## LAMTOR1 – Late endosomal/lysosomal adaptor, MAPK and MTOR activator 1 in Chlorocebus sabaeus

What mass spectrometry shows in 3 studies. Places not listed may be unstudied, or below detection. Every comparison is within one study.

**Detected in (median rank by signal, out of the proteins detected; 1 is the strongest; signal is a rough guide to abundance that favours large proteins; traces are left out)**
* COS-7 cells  rank 2700 of 7900 (1 study)
* Vero E6 cells (Chlorocebus sabaeus with Severe acute respiratory syndrome coronavirus 2)  rank 2200 of 5300 (2 studies, 1000 to 3400)
* Vero E6 cells  rank 3700 of 6100 (1 study)